== Arabidopsis thaliana Uncharacterized protein (At4g23885) ==

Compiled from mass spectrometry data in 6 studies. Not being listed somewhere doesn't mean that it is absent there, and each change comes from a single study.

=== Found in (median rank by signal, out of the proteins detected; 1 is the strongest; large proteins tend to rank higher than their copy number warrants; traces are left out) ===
* cultured cells | #1600 of 3500 (3 studies, 860 to 3200)
* cell suspension culture | #2000 of 4800 (1 study)
* mature pollen | #1800 of 3700 (1 study)

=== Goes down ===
* light-grown vs dark-grown [Arabidopsis thaliana cell suspension cultures]: 1.6x (n=4)

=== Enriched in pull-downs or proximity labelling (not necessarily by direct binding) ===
* MTF BirA mitochondrial pull-down vs wild-type control pull-down [streptavidin pull-downs of mitochondria from Arabidopsis thaliana root cell cultures]: 2.3x (n=3)